## Drosophila melanogaster Dmel\CG17544, Acyl-coenzyme A oxidase [Q9VIX4]

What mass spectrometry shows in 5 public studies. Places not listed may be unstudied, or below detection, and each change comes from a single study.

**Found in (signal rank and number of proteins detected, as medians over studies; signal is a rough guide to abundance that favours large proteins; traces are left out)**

- prepupa	rank 1100 of 6900 (1 study)
- larva	rank 1600 of 5100 (2 studies, 910 to 2400)
- head	rank 2200 of 5100 (2 studies, 1600 to 2700)

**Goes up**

- fat body of third instar Drosophila melanogaster larvae; POLγ exonuclease-deficient mtDNA mutator vs tamas wild-type control: 3.1× (n=4)
- dissected guts of adult male Drosophila melanogaster; P. entomophila infection (6 h) vs uninfected: 1.5× (n=5)
- dissected guts of adult female Drosophila melanogaster; P. entomophila infection (16 h) vs uninfected: 1.7× (n=5)